Trypanosoma cruzi TCDM_00325 Phosphatidylinositol-4-phosphate 5-kinase

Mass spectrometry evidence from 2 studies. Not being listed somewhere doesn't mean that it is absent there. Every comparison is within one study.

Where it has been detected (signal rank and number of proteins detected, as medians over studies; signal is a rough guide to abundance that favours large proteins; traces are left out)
- cultured cells (Trypanosoma cruzi with Rattus norvegicus) [#660 of 3100 (1 study)]
- cultured cells [#950 of 3400 (2 studies, 900 to 1000)]

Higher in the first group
- Trypanosoma cruzi Sylvio X10 metacyclic trypomastigotes purified from culture vs Trypanosoma cruzi Sylvio X10 epimastigotes from axenic culture | metacyclic trypomastigotes vs epimastigotes | 3.8× (n=4)
- Trypanosoma cruzi Sylvio X10 cell culture-derived trypomastigotes from infected H9-C2 cardiomyocyte cultures vs Trypanosoma cruzi Sylvio X10 epimastigotes from axenic culture | cell-derived trypomastigotes vs epimastigotes | 4.2× (n=4)